T26J12.3 At1g23205, Arabidopsis thaliana

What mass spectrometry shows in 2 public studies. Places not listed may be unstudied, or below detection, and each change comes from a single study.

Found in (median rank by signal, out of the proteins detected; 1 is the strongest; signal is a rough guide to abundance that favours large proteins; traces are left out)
* seed; rank 4600 of 7800 (1 study)

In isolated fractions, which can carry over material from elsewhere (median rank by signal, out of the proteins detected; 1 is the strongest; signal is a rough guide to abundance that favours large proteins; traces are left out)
* seedling, culture medium; rank 4 of 140 (1 study)
* seedling-fungus co-culture, culture medium (Arabidopsis thaliana with Trichoderma harzianum); rank 140 of 560 (1 study)